# Metabolites identified in leaves of kava (Piper methysticum) cultivar Honokane

Leaves of the kava plant, Piper methysticum, cultivar Honokane, were extracted and analysed by liquid chromatography with tandem mass spectrometry. The work profiled leaf and stem chemistry across several Piper species. Kava is known for kavalactones, styryl-pyrone compounds that give the root beverage its psychoactive effects. Compounds were named by matching fragment spectra to reference libraries, so the list covers only part of the leaf's metabolites.

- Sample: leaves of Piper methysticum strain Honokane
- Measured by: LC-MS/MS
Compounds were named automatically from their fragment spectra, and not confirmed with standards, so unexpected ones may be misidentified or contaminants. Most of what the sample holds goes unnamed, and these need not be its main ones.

3-Hydroxy-4-methoxy-2-(2-phenylethyl)-2,3-dihydropyran-6-one; 3-Hydroxy-4-methoxy-2-[(E)-2-phenylethenyl]-2,3-dihydropyran-6-one; 7,8-Dihydromethysticin; Allantoic acid; Arginine; Aspartic acid; Coclaurine; Desmethoxyyangonin; Dihydrokavain; Glutamic acid; Glutamine; Hispidin 4-methyl ether; Kawain; N-Monomethylarginine.
Pantothenic acid; S-Methylmethionine; Tyrosine; Yangonin.

Several kavalactones were matched, including kawain, dihydrokavain, 7,8-dihydromethysticin, yangonin and desmethoxyyangonin, together with related styryl-pyrones such as hispidin 4-methyl ether. The rest are mostly common amino acids and nitrogen metabolites, such as allantoic acid and S-methylmethionine. All names rest on spectral library matches from a single run.